## Collagen type VI alpha 1 chain (COL6A1), Bos taurus

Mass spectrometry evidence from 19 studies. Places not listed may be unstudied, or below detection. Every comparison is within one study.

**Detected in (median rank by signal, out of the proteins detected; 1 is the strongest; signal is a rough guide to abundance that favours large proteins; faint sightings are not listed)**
  anterior pituitary  #78 of 3800 (1 study)
  rumen epithelium  #83 of 3000 (1 study)
  skeletal muscle  #130 of 940 (1 study)
  testis  #290 of 4400 (1 study)
  longissimus thoracis muscle  #150 of 600 (1 study)
  foodcrust  #98 of 230 (1 study)
  corpus luteum  #580 of 1700 (1 study)
  myoblasts  #1000 of 4800 (1 study)
  submandibular gland  #840 of 3100 (1 study)
  endometrial epithelial cells  #780 of 1700 (1 study)
  vitreous humor  #720 of 1200 (1 study)
  arcuate nucleus  #1500 of 4300 (1 study)
  cumulus cells  #1200 of 2100 (1 study)
  kidney  #1900 of 5200 (1 study)

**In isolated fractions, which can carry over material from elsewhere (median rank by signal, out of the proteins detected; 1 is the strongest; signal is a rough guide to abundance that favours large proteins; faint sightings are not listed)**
  oviduct, decellularized extracellular matrix  #14 of 2500 (1 study)
  ovarian medulla, decellularized extracellular matrix  #16 of 2200 (1 study)
  ovarian cortex, decellularized extracellular matrix  #15 of 1900 (1 study)
  endometrium, decellularized extracellular matrix  #22 of 1900 (1 study)
  articular cartilage, culture medium  #21 of 470 (1 study)
  bone, guanidine HCl extract  #51 of 620 (1 study)
  bone, hydroxylamine extract of residue  #38 of 290 (1 study)
  bone, hydroxylamine extract  #57 of 410 (1 study)
  blood serum, filter-retained particles  #150 of 1100 (1 study)
  heart, mitochondria  #320 of 3500 (1 study)

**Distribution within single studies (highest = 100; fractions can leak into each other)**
  ovarian medulla decellularized extracellular matrix 100, ovarian cortex decellularized extracellular matrix 87, oviduct decellularized extracellular matrix 79, endometrium decellularized extracellular matrix 37

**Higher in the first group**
  culture medium of knee articular cartilage explants from 1-2-week-old calves; mechanical injury vs uninjured: 1.7-fold (n=3)
  culture medium of knee articular cartilage explants from 1-2-week-old calves; injury plus cytokines vs untreated: 2.9-fold (n=3)
  corpus luteum of German Fleckvieh dairy cows; estrous cycle day >18 vs day 13-17 (regression): 3.8-fold (n=8)

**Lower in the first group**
  corpus luteum of German Fleckvieh dairy cows; estrous cycle day 8-12 vs day 5-7: 1.8-fold (n=8)

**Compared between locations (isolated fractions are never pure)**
  Bos taurus decellularized extracellular matrix; endometrium vs oviduct: 2.1-fold lower (n=10)